**Zinc finger RNA binding protein 2 (Zfr2) in Mus musculus**

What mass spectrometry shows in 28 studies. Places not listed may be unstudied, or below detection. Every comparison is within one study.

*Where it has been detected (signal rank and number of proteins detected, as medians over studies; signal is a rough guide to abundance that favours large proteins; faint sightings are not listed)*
  primary neurons  rank 620 of 9200 (1 study)
  cortical neurons  rank 3100 of 6000 (3 studies, 2100 to 4000)
  thalamus  rank 3900 of 8800 (1 study)
  cerebral cortex  rank 3800 of 7200 (3 studies, 3500 to 4000)
  hippocampal neurons  rank 4200 of 8000 (1 study)
  hypothalamus  rank 3900 of 6300 (3 studies, 3800 to 4200)
  cerebellum  rank 4000 of 6500 (2 studies, 3900 to 4000)
  brain  rank 4200 of 6900 (9 studies, middle half 2800 to 4900)
  hippocampus  rank 4300 of 7000 (4 studies, 3800 to 4700)
  liver  rank 5900 of 11000 (1 study)
  kidney  rank 5900 of 11000 (1 study)

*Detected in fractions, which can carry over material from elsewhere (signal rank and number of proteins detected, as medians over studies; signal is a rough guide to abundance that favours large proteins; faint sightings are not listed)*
  brain, pericentric heterochromatin  rank 620 of 2800 (1 study)
  forebrain excitatory neurons, nucleus  rank 640 of 2100 (1 study)
  brain, nucleus  rank 860 of 3100 (1 study)

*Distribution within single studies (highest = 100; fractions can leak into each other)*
  brain 100, liver 46, kidney 46

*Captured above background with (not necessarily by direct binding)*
  RNA-bound peptides from brain cells of 12-week-old wild-type and R6/2 Huntington's disease model mice | UV cross-linked vs non-cross-linked, wild type | 12-fold (n=5)

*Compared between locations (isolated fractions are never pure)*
  Mus musculus | kidney vs brain | 2.2-fold lower (n=2)
  Mus musculus | liver vs brain | 2.2-fold lower (n=2)

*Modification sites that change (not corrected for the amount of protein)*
  S130 phosphorylation (Q3TN48): quiescent primary lung fibroblasts from mice, grown to confluence in culture | 32 °C vs 37 °C, both in 350 mOsm/l medium | 1.6-fold higher (n=2)